Caenorhabditis elegans CELE_F22G12.5 – PH domain-containing protein

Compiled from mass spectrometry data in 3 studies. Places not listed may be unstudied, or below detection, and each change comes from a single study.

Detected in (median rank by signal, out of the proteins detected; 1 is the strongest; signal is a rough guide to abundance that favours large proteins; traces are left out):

  whole animal: rank 2900 of 6000 (1 study)
  young adult: rank 3400 of 5400 (1 study)

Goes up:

  adult day 12 vs adult day 2, both control RNAi [whole adult Caenorhabditis elegans worms fed E. coli HT115]: 1.6× (n=5)

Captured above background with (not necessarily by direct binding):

  UFD-3 TurboID pull-down vs no TurboID control [streptavidin pull-downs from Caenorhabditis elegans worms]: 9.5× (n=3)